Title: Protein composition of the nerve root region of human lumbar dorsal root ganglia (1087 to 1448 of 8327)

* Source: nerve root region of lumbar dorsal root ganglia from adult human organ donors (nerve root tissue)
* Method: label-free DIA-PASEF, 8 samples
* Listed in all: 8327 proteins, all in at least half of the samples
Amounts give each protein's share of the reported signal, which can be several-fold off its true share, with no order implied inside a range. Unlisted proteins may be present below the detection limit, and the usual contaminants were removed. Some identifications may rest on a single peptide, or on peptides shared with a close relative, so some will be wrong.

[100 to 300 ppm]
Symbol,Accession
ACO1,P21399
ACOT1,Q86TX2
ACP1,P24666
ADD2,P35612
AHCYL1,O43865
AIFM1,O95831
AKR1C2,P52895
AKR1C3,P42330
ALDH3B1,P43353
ALMS1,Q8TCU4
ALOX5AP,P20292
AP2S1,P53680
APEH,P13798
AQP1,P29972
ARAP1,Q96P48
ARCN1,P48444
ARHGAP1,Q07960
ARPC1B,O15143
ARPC3,O15145
ASS1,P00966
ATL3,Q6DD88
ATP1A2,P50993
ATP2A2,P16615
BASP1,P80723
BDH2,Q9BUT1
BLVRA,P53004
C1R,P00736
C7,P10643
CAB39,Q9Y376
CAMK2B,Q13554
CAMK2D,Q13557
CAPG,P40121
CD163,Q86VB7
CD34,P28906
CD99,P14209
CFHR1,Q03591
CLDN11,O75508
CLTA,P09496
CMPK1,P30085
COL5A1,P20908
COMT,P21964
COPB2,P35606
CPT1A,P50416
CRYL1,Q9Y2S2
CSE1L,P55060
CSPG4,Q6UVK1
CTNNB1,P35222
CTNND1,O60716
CTSG,P08311
CTTN,Q14247
CYCS,P99999
CYGB,Q8WWM9
DBNL,Q9UJU6
DCXR,Q7Z4W1
DDB1,Q16531
DDX1,Q92499
DEFA1,P59665
DNM1L,O00429
DNM2,P50570
DUSP3,P51452
DYNLL2,Q96FJ2
ECI1,P42126
EFEMP1,Q12805
EIF3A,Q14152
EIF3C,Q99613
EIF3E,P60228
EIF3K,Q9UBQ5
EIF5,P55010
EIF6,P56537
ELANE,P08246
ELOC,Q15369
EML2,O95834
EPB41L1,Q9H4G0
ETHE1,O95571
FHL3,Q13643
FKBP4,Q02790
FKBP5,Q13451
FMNL2,Q96PY5
GGCT,O75223
GGT5,P36269
GPC1,P35052
GPNMB,Q14956
GSR,P00390
GSS,P48637
HARS1,P12081
HAS1,Q92839
HEBP1,Q9NRV9
HEBP2,Q9Y5Z4
HLA-DPB1,P04440
HLA-DRA,P01903
HMGN4,O00479
HNRNPA0,Q13151
HPRT1,P00492
HSP90AB4P,Q58FF6
HSPB6,O14558
IARS2,Q9NSE4
IDH3A,P50213
IFITM2,Q01629
IGFBP7,Q16270
IGHV3-30,P01768
IGHV3-49,A0A0A0MS15
IGHV4-28,A0A0C4DH34
IGKV2-28,A0A075B6P5
IGKV2-30,P06310
IGLV1-51,P01701
IGLV3-21,P80748
IST1,P53990
ITGA7,Q13683
KANK2,Q63ZY3
KDSR,Q06136
KHDRBS1,Q07666
KHSRP,Q92945
KIF5B,P33176
LAMTOR3,Q9UHA4
LIMCH1,Q9UPQ0
LIMS1,P48059
LIN7C,Q9NUP9
LMAN1,P49257
LPAR1,Q92633
LRRC47,Q8N1G4
LSM4,Q9Y4Z0
LTA4H,P09960
LTBP4,Q8N2S1
MAOB,P27338
MAP3K3,Q99759
MAPRE1,Q15691
MATR3,P43243
MCAM,P43121
MGLL,Q99685
MGST3,O14880
MLEC,Q14165
MNDA,P41218
MPI,P34949
MPO,P05164
MPST,P25325
MT-ATP6,P00846
MTCH2,Q9Y6C9
MX1,P20591
MYDGF,Q969H8
MYO1D,O94832
NACA,NACA
NAPB,Q9H115
NAPG,Q99747
NCDN,Q9UBB6
NDUFB10,O96000
NDUFS7,O75251
NDUFS8,O00217
NDUFV1,P49821
NFIA,Q12857
NIBAN2,Q96TA1
NIPSNAP2,O75323
NIPSNAP3A,Q9UFN0
NSFL1C,Q9UNZ2
NUDC,Q9Y266
NUTF2,P61970
OCIAD1,Q9NX40
OXR1,Q8N573
PC,P11498
PCYT2,Q99447
PDAP1,Q13442
PEA15,Q15121
PGM2,Q96G03
PHKA2,P46019
PITHD1,Q9GZP4
PITPNA,Q00169
PLIN3,O60664
PON2,Q15165
POTEJ,P0CG39
PPP2CB,P62714
PRAF2,O60831
PRKACA,P17612
PRKAR2A,P13861
PRKDC,P78527
PRPSAP1,Q14558
PSIP1,O75475
PSMB1,P20618
PSMB3,P49720
PSMC5,P62195
PSMD1,Q99460
PSMD3,O43242
PSME2,Q9UL46
PTGES3,Q15185
PTGR2,Q8N8N7
PTPA,Q15257
PVALB,P20472
QKI,Q96PU8
QPRT,Q15274
RAB8B,Q92930
RAP2B,P61225
RARS1,P54136
RCN1,Q15293
RHEB,Q15382
RNPS1,Q15287
RPL24,P83731
RTCB,Q9Y3I0
RTN1,Q16799
RUVBL1,Q9Y265
S100A8,P05109
S100A9,P06702
SACM1L,Q9NTJ5
SBDS,Q9Y3A5
SEC31A,O94979
SEPTIN10,Q9P0V9
SEPTIN8,Q92599
SERBP1,Q8NC51
SF3B3,Q15393
SIRT2,Q8IXJ6
SLC12A2,P55011
SLC25A24,Q6NUK1
SLC27A6,Q9Y2P4
SLC4A1,P02730
SNTB1,Q13884
SNX2,O60749
SNX3,O60493
SNX5,Q9Y5X3
SPARC,P09486
SPCS2,Q15005
SPP1,P10451
SRP14,P37108
SRPX2,O60687
SSB,P05455
SSR1,P43307
STOML2,Q9UJZ1
STT3A,P46977
STT3B,Q8TCJ2
STX7,O15400
STXBP3,O00186
SUGT1,Q9Y2Z0
SUN2,Q9UH99
SYNPO,Q8N3V7
TAGLN3,Q9UI15
TECR,Q9NZ01
TEKT3,Q9BXF9
TES,Q9UGI8
TMEM245,Q9H330
TMOD2,Q9NZR1
TMSB10,P63313
TMX4,Q9H1E5
TOM1L2,Q6ZVM7
U2AF2,P26368
UBE2L3,P68036
UBE2M,P61081
UGGT1,Q9NYU2
USO1,O60763
VPS29,Q9UBQ0
WFS1,O76024
WNT6,Q9Y6F9
XRCC5,P13010
YARS1,P54577
ZYX,Q15942

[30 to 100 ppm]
Gene,Protein id
AARS1,P49588
ABAT,P80404
AK2,P54819
ALDH3A1,P30838
AMBP,P02760
AP2A2,O94973
API5,Q9BZZ5
ATAD1,Q8NBU5
ATP5IF1,Q9UII2
ATP6V0D1,P61421
AUH,Q13825
BAG2,O95816
BANF1,O75531
C2,P06681
C6,P13671
CARS1,P49589
CDH19,Q9H159
CMBL,Q96DG6
COPB1,P53618
COPG1,Q9Y678
CPNE1,Q99829
CTNNA3,Q9UI47
CZIB,Q9NWV4
DNAJA2,O60884
DTNA,Q9Y4J8
EFHD1,Q9BUP0
EIF1,P41567
EIF2S1,P05198
EIF3G,O75821
EIF3J,O75822
EIF3L,Q9Y262
EIF4B,P23588
EIF4E,P06730
ELAVL1,Q15717
F10,P00742
FAH,P16930
FXYD1,O00168
GAA,P10253
GAS7,O60861
GLDC,P23378
GNAZ,P19086
GNPDA1,P46926
GPD1L,Q8N335
GPX4,P36969
HCLS1,P14317
HNRNPUL2,Q1KMD3
HSD17B4,P51659
IDH2,P48735
IDH3B,O43837
IGHV5-51,A0A0C4DH38
IGLV1-47,P01700
IGLV3-10,A0A075B6K4
IGLV4-69,A0A075B6H9
ILF2,Q12905
IMPDH2,P12268
ITGAV,P06756
KANK4,Q5T7N3
KIF21A,Q7Z4S6
KPNA3,O00505
LBP,P18428
LITAF,Q99732
MAPRE2,Q15555
MARS1,P56192
MESD,Q14696
MOGS,Q13724
MON1A,Q86VX9
MTAP,Q13126
MTPN,P58546
NDUFA9,Q16795
NGFR,P08138
NIT2,Q9NQR4
NOP58,Q9Y2X3
NQO2,P16083
NRIP2,Q9BQI9
OXCT1,P55809
PAICS,P22234
PDLIM4,P50479
PDLIM5,Q96HC4
PGLS,O95336
PHYKPL,Q8IUZ5
PLSCR4,Q9NRQ2
PPM1F,P49593
PPOX,P50336
PPP3CB,P16298
PSMC2,P35998
PSMC4,P43686
PSMC6,P62333
PSMD11,O00231
PSMD13,Q9UNM6
PSMD6,Q15008
PUF60,Q9UHX1
PYGL,P06737
RANBP1,P43487
RPL18A,Q02543
SCAMP4,Q969E2
SCP2,P22307
SF3B2,Q13435
SH3GL1,Q99961
SLC25A11,Q02978
SLC25A6,P12236
SNRPG,P62308
SNX12,Q9UMY4
SORBS2,O94875
STX12,Q86Y82
SYNJ1,O43426
SYPL1,Q16563
TACC1,O75410
TMEM33,P57088
TXNRD1,Q16881
UBE2K,P61086
UFL1,O94874
VPS4A,Q9UN37